Title: Proximity partners of N-terminally miniTurbo-tagged FIP200 (RB1CC1) in human cells

FIP200, encoded by RB1CC1, is a large scaffold protein of the ULK1 autophagy-initiation complex that also binds autophagy receptors and the ATG16L1–ATG5 conjugation machinery. FIP200 was tagged at its N-terminus with the HA-miniTurbo biotin ligase to label neighbouring proteins in living cells. The captured proteins were compared by SILAC with those labelled by an HA-miniTurbo-GFP control.

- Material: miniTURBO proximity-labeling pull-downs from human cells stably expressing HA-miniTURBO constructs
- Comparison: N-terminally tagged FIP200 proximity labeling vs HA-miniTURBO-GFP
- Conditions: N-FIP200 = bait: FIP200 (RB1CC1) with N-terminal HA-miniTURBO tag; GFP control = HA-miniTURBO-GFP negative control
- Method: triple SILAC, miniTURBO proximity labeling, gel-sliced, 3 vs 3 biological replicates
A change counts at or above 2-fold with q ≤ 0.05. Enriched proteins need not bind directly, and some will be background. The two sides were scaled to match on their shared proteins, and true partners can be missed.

Of 3180 proteins compared, 10 were enriched.

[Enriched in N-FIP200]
- RB1CC1; 35×
- ATG5; 16×
- MVP; 16×
- CCPG1; 9.7×
- ULK1; 9.4×
- ATG13; 8.2×
- TRAF2; 5.6×
- ATG16L1; 5.4×
- TNRC6B; 3.6×
- OBI1; 2.6×

Besides ULK1 and ATG13, the list contains ATG16L1 and ATG5, which fits the known binding of ATG16L1 to FIP200. CCPG1, an ER-phagy receptor that binds FIP200, is also strongly enriched, and major vault protein (MVP) is among the top hits.